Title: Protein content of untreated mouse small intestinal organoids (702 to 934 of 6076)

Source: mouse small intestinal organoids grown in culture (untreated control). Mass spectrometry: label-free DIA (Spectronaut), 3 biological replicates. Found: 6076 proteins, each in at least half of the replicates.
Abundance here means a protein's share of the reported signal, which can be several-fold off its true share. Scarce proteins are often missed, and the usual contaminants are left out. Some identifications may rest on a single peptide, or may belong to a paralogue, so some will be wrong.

• Fbl rRNA 2'-O-methyltransferase fibrillarin — 0.027%
• Hdgf Hepatoma-derived growth factor — 0.027%
• Rcc2 Protein RCC2 — 0.027%
• Tmed10 Transmembrane emp24 domain-containing protein 10 — 0.027%
• Pfkl ATP-dependent 6-phosphofructokinase, liver type — 0.027%
• Ndufb8 NADH dehydrogenase [ubiquinone] 1 beta subcomplex subunit 8, mitochondrial — 0.027%
• Psme3 Proteasome activator complex subunit 3 — 0.027%
• Iqgap1 Ras GTPase-activating-like protein IQGAP1 — 0.027%
• Top2b DNA topoisomerase 2-beta — 0.027%
• Eppk1 Epiplakin — 0.027%
• Ywhab 14-3-3 protein beta/alpha — 0.027%
• Btf3 Transcription factor BTF3 — 0.027%
• Anp32a Acidic leucine-rich nuclear phosphoprotein 32 family member A — 0.026%
• Fkbp2 Peptidyl-prolyl cis-trans isomerase FKBP2 — 0.026%
• Ilf2 Interleukin enhancer-binding factor 2 — 0.026%
• U2af2 Splicing factor U2AF 65 kDa subunit — 0.026%
• Ptcd3 Small ribosomal subunit protein mS39 — 0.026%
• Arcn1 Coatomer subunit delta — 0.026%
• Snx3 Sorting nexin-3 — 0.026%
• Eif6 Eukaryotic translation initiation factor 6 — 0.026%
• Dhfr Dihydrofolate reductase — 0.026%
• Mcm6 DNA replication licensing factor MCM6 — 0.026%
• Nt5c 5'(3')-deoxyribonucleotidase, cytosolic type — 0.026%
• Napa Alpha-soluble NSF attachment protein — 0.026%
• Erp44 Endoplasmic reticulum resident protein 44 — 0.026%
• Capza2 F-actin-capping protein subunit alpha-2 — 0.026%
• Ube3a Ubiquitin-protein ligase E3A — 0.026%
• Gna11 Guanine nucleotide-binding protein subunit alpha-11 — 0.026%
• Atp5if1 ATPase inhibitor, mitochondrial — 0.026%
• Atp9a Probable phospholipid-transporting ATPase IIA — 0.026%
• Ctnna1 Catenin alpha-1 — 0.026%
• Gfm1 Elongation factor G, mitochondrial — 0.026%
• Alad Delta-aminolevulinic acid dehydratase — 0.026%
• Txnrd1 Thioredoxin reductase 1, cytoplasmic — 0.026%
• Ociad2 OCIA domain-containing protein 2 — 0.026%
• Tpd52 Tumor protein D52 — 0.025%
• Snrpg Small nuclear ribonucleoprotein G — 0.025%
• Etf1 Eukaryotic peptide chain release factor subunit 1 — 0.025%
• Hnrnpa0 Heterogeneous nuclear ribonucleoprotein A0 — 0.025%
• Ero1a ERO1-like protein alpha — 0.025%
• Lss Lanosterol synthase — 0.025%
• Muc2 Mucin-2 — 0.025%
• Xrn2 5'-3' exoribonuclease 2 — 0.025%
• Ap1s1 AP-1 complex subunit sigma-1A — 0.025%
• Top1 DNA topoisomerase 1 — 0.025%
• Eftud2 116 kDa U5 small nuclear ribonucleoprotein component — 0.025%
• Ruvbl2 RuvB-like 2 — 0.025%
• Ctsz Cathepsin Z — 0.025%
• Tpt1 Translationally-controlled tumor protein — 0.025%
• Hsph1 Heat shock protein 105 kDa — 0.025%
• Ruvbl1 RuvB-like 1 — 0.025%
• Ilf3 Interleukin enhancer-binding factor 3 — 0.025%
• Cc2d1b Coiled-coil and C2 domain-containing protein 1B — 0.025%
• Ctsd Cathepsin D — 0.025%
• Lmna Prelamin-A/C — 0.025%
• Plgrkt Plasminogen receptor (KT) — 0.025%
• Tmco1 Calcium load-activated calcium channel — 0.025%
• Mcm2 DNA replication licensing factor MCM2 — 0.025%
• Copz1 Coatomer subunit zeta-1 — 0.025%
• Cyp51a1 Lanosterol 14-alpha demethylase — 0.025%
• Vrk1 Serine/threonine-protein kinase VRK1 — 0.025%
• Pls1 Plastin-1 — 0.025%
• Glod4 Glyoxalase domain-containing protein 4 — 0.025%
• Fkbp3 Peptidyl-prolyl cis-trans isomerase FKBP3 — 0.025%
• Nap1l1 Nucleosome assembly protein 1-like 1 — 0.025%
• Cand1 Cullin-associated NEDD8-dissociated protein 1 — 0.025%
• Dad1 Dolichyl-diphosphooligosaccharide--protein glycosyltransferase subunit DAD1 — 0.025%
• Prpf19 Pre-mRNA-processing factor 19 — 0.025%
• Decr1 2,4-dienoyl-CoA reductase [(3E)-enoyl-CoA-producing], mitochondrial — 0.025%
• Mcu Calcium uniporter protein, mitochondrial — 0.025%
• Rbm39 RNA-binding protein 39 — 0.025%
• Ctnna2 Catenin alpha-2 — 0.025%
• Pgm2 Phosphopentomutase — 0.025%
• Arhgap23 Rho GTPase-activating protein 23 — 0.024%
• Atp2a2 Sarcoplasmic/endoplasmic reticulum calcium ATPase 2 — 0.024%
• Pdia5 Protein disulfide-isomerase A5 — 0.024%
• Hmgb1 High mobility group protein B1 — 0.024%
• Pck2 Phosphoenolpyruvate carboxykinase [GTP], mitochondrial — 0.024%
• Stt3a Dolichyl-diphosphooligosaccharide--protein glycosyltransferase subunit STT3A — 0.024%
• Gsta3 Glutathione S-transferase A3 — 0.024%
• Dnm1l Dynamin-1-like protein — 0.024%
• Myo6 Unconventional myosin-VI — 0.024%
• Fabp5 Fatty acid-binding protein 5 — 0.024%
• Dhx15 ATP-dependent RNA helicase DHX15 — 0.024%
• Idh3g Isocitrate dehydrogenase [NAD] subunit gamma 1, mitochondrial — 0.024%
• Uqcrh Cytochrome b-c1 complex subunit 6, mitochondrial — 0.024%
• Sptan1 Spectrin alpha chain, non-erythrocytic 1 — 0.024%
• Mrpl14 Large ribosomal subunit protein uL14m — 0.024%
• Engase Cytosolic endo-beta-N-acetylglucosaminidase — 0.024%
• Sars1 Serine--tRNA ligase, cytoplasmic — 0.024%
• Dnaja3 DnaJ homolog subfamily A member 3, mitochondrial — 0.024%
• Mrpl21 Large ribosomal subunit protein bL21m — 0.024%
• Psmd11 26S proteasome non-ATPase regulatory subunit 11 — 0.024%
• Ddx39b Spliceosome RNA helicase Ddx39b — 0.024%
• Actr2 Actin-related protein 2 — 0.024%
• Celf1 CUGBP Elav-like family member 1 — 0.024%
• Ppp1r1b Protein phosphatase 1 regulatory subunit 1B — 0.024%
• Pgrmc1 Membrane-associated progesterone receptor component 1 — 0.024%
• Abcf1 ATP-binding cassette sub-family F member 1 — 0.024%
• Sf3a3 Splicing factor 3A subunit 3 — 0.024%
• Pdcd6 Programmed cell death protein 6 — 0.024%
• Lig1 DNA ligase 1 — 0.024%
• S100g Protein S100-G — 0.023%
• Pgls 6-phosphogluconolactonase — 0.023%
• Khdrbs1 KH domain-containing, RNA-binding, signal transduction-associated protein 1 — 0.023%
• Ndufs8 NADH dehydrogenase [ubiquinone] iron-sulfur protein 8, mitochondrial — 0.023%
• Mrps34 Small ribosomal subunit protein mS34 — 0.023%
• Rps6 Small ribosomal subunit protein eS6 — 0.023%
• Sucla2 Succinate--CoA ligase [ADP-forming] subunit beta, mitochondrial — 0.023%
• Psme2 Proteasome activator complex subunit 2 — 0.023%
• Sf3a1 Splicing factor 3A subunit 1 — 0.023%
• Lamp2 Lysosome-associated membrane glycoprotein 2 — 0.023%
• Pepd Xaa-Pro dipeptidase — 0.023%
• Ywhah 14-3-3 protein eta — 0.023%
• Psmd2 26S proteasome non-ATPase regulatory subunit 2 — 0.023%
• Rab1b Ras-related protein Rab-1B — 0.023%
• Dmbt1 Scavenger receptor cysteine-rich domain-containing protein DMBT1 — 0.023%
• Ndrg1 Protein NDRG1 — 0.023%
• Nsun6 tRNA (cytosine(72)-C(5))-methyltransferase NSUN6 — 0.023%
• Sf1 Splicing factor 1 — 0.023%
• Sh3bgrl Adapter Sh3bgrl — 0.023%
• Snrnp200 U5 small nuclear ribonucleoprotein 200 kDa helicase — 0.023%
• Yars1 Tyrosine--tRNA ligase, cytoplasmic — 0.023%
• Bsg Basigin — 0.023%
• Gpx1 Glutathione peroxidase 1 — 0.023%
• Rap1b Ras-related protein Rap-1b — 0.023%
• Mta2 Metastasis-associated protein MTA2 — 0.023%
• Slc1a5 Neutral amino acid transporter B(0) — 0.023%
• Glrx3 Glutaredoxin-3 — 0.023%
• Pnp Purine nucleoside phosphorylase — 0.023%
• Puf60 Poly(U)-binding-splicing factor PUF60 — 0.023%
• Psma2 Proteasome subunit alpha type-2 — 0.023%
• Hars1 Histidine--tRNA ligase, cytoplasmic — 0.023%
• Ftl1 Ferritin light chain 1 — 0.023%
• Scin Scinderin — 0.023%
• Cstf3 Cleavage stimulation factor subunit 3 — 0.023%
• Hcfc1 Host cell factor 1 — 0.023%
• Prxl2a Peroxiredoxin-like 2A — 0.023%
• Srsf6 Serine/arginine-rich splicing factor 6 — 0.023%
• Ndufab1 Acyl carrier protein, mitochondrial — 0.023%
• Tjp2 Tight junction protein 2 — 0.023%
• Rpa1 Replication protein A 70 kDa DNA-binding subunit — 0.023%
• Copg1 Coatomer subunit gamma-1 — 0.023%
• Psmd4 26S proteasome non-ATPase regulatory subunit 4 — 0.023%
• Mars1 Methionine--tRNA ligase, cytoplasmic — 0.023%
• Nudt21 Cleavage and polyadenylation specificity factor subunit 5 — 0.023%
• Psmb1 Proteasome subunit beta type-1 — 0.023%
• Comt Catechol O-methyltransferase — 0.023%
• Mrpl45 Large ribosomal subunit protein mL45 — 0.023%
• Kpna2 Importin subunit alpha-1 — 0.022%
• Nap1l4 Nucleosome assembly protein 1-like 4 — 0.022%
• B4galnt2 Beta-1,4 N-acetylgalactosaminyltransferase 2 — 0.022%
• Arpc3 Actin-related protein 2/3 complex subunit 3 — 0.022%
• Pgm1 Phosphoglucomutase-1 — 0.022%
• Ipo7 Importin-7 — 0.022%
• Tpr Nucleoprotein TPR — 0.022%
• Cox7a2 Cytochrome c oxidase subunit 7A2, mitochondrial — 0.022%
• Anp32b Acidic leucine-rich nuclear phosphoprotein 32 family member B — 0.022%
• Cdk1 Cyclin-dependent kinase 1 — 0.022%
• Rgn Regucalcin — 0.022%
• Cdc5l Cell division cycle 5-like protein — 0.022%
• Ash1l Histone-lysine N-methyltransferase ASH1L — 0.022%
• Csnk2a1 Casein kinase II subunit alpha — 0.022%
• Slc7a1 High affinity cationic amino acid transporter 1 — 0.022%
• Aimp1 Aminoacyl tRNA synthase complex-interacting multifunctional protein 1 — 0.022%
• Psmd12 26S proteasome non-ATPase regulatory subunit 12 — 0.022%
• Rad23b UV excision repair protein RAD23 homolog B — 0.022%
• Tmem33 Transmembrane protein 33 — 0.022%
• Psmb4 Proteasome subunit beta type-4 — 0.022%
• Echdc1 Ethylmalonyl-CoA decarboxylase — 0.022%
• Rabl3 Rab-like protein 3 — 0.022%
• Rbm47 RNA-binding protein 47 — 0.022%
• Ppif Peptidyl-prolyl cis-trans isomerase F, mitochondrial — 0.022%
• Lgals3bp Galectin-3-binding protein — 0.022%
• Acss1 Acetyl-coenzyme A synthetase 2-like, mitochondrial — 0.022%
• Pdlim5 PDZ and LIM domain protein 5 — 0.022%
• Tubb2b Tubulin beta-2B chain — 0.022%
• Pals2 Protein PALS2 — 0.022%
• Tm9sf3 Transmembrane 9 superfamily member 3 — 0.022%
• Anxa7 Annexin A7 — 0.022%
• Hsd17b12 Very-long-chain 3-oxoacyl-CoA reductase — 0.022%
• Coro1c Coronin-1C — 0.022%
• Aadac Arylacetamide deacetylase — 0.022%
• Paics Bifunctional phosphoribosylaminoimidazole carboxylase/phosphoribosylaminoimidazole succinocarboxamide synthetase — 0.022%
• Galm Galactose mutarotase — 0.022%
• Cdh1 Cadherin-1 — 0.022%
• Actn1 Alpha-actinin-1 — 0.022%
• Prep Prolyl endopeptidase — 0.022%
• Nfkbib NF-kappa-B inhibitor beta — 0.022%
• H1-3 Histone H1.3 — 0.022%
• Muc13 Mucin-13 — 0.022%
• L1td1 LINE-1 type transposase domain-containing protein 1 — 0.022%
• Sult1d1 Sulfotransferase 1 family member D1 — 0.022%
• Sap18 Histone deacetylase complex subunit SAP18 — 0.022%
• Me2 NAD-dependent malic enzyme, mitochondrial — 0.022%
• Rrbp1 Ribosome-binding protein 1 — 0.021%
• Cd2ap CD2-associated protein — 0.021%
• Hsd17b11 Estradiol 17-beta-dehydrogenase 11 — 0.021%
• Fbp2 Fructose-1,6-bisphosphatase isozyme 2 — 0.021%
• Dglucy D-glutamate cyclase, mitochondrial — 0.021%
• Gls Glutaminase kidney isoform, mitochondrial — 0.021%
• Csnk1a1 Casein kinase I isoform alpha — 0.021%
• Rbbp7 Histone-binding protein RBBP7 — 0.021%
• Rdh7 Retinol dehydrogenase 7 — 0.021%
• Cyp3a13 Cytochrome P450 3A13 — 0.021%
• Pafah1b1 Platelet-activating factor acetylhydrolase IB subunit beta — 0.021%
• Sub1 Activated RNA polymerase II transcriptional coactivator p15 — 0.021%
• Got1 Aspartate aminotransferase, cytoplasmic — 0.021%
• Tm9sf2 Transmembrane 9 superfamily member 2 — 0.021%
• Mrto4 mRNA turnover protein 4 homolog — 0.021%
• Stag1 Cohesin subunit SA-1 — 0.021%
• Dpysl2 Dihydropyrimidinase-related protein 2 — 0.021%
• Ndufs4 NADH dehydrogenase [ubiquinone] iron-sulfur protein 4, mitochondrial — 0.021%
• Acadl Long-chain specific acyl-CoA dehydrogenase, mitochondrial — 0.021%
• Ndufa10 NADH dehydrogenase [ubiquinone] 1 alpha subcomplex subunit 10, mitochondrial — 0.021%
• Tm9sf4 Transmembrane 9 superfamily member 4 — 0.021%
• Cyp2d26 Cytochrome P450 2D26 — 0.021%
• Hdlbp Vigilin — 0.021%
• Cd63 CD63 antigen — 0.021%
• Nop58 Nucleolar protein 58 — 0.021%
• Psmb3 Proteasome subunit beta type-3 — 0.021%
• Pycr3 Pyrroline-5-carboxylate reductase 3 — 0.021%
• Ndufs2 NADH dehydrogenase [ubiquinone] iron-sulfur protein 2, mitochondrial — 0.021%
• Ndufs7 NADH dehydrogenase [ubiquinone] iron-sulfur protein 7, mitochondrial — 0.021%
• Mipep Mitochondrial intermediate peptidase — 0.021%
• Hint2 Adenosine 5'-monophosphoramidase HINT2 — 0.021%
• Fen1 Flap endonuclease 1 — 0.021%
• Dnajb11 DnaJ homolog subfamily B member 11 — 0.021%
• Ube2e1 Ubiquitin-conjugating enzyme E2 E1 — 0.021%
• Gipc2 PDZ domain-containing protein GIPC2 — 0.021%
• Gpa33 Cell surface A33 antigen — 0.021%
• Tfam Transcription factor A, mitochondrial — 0.021%
• Smarca5 SWI/SNF-related matrix-associated actin-dependent regulator of chromatin subfamily A member 5 — 0.021%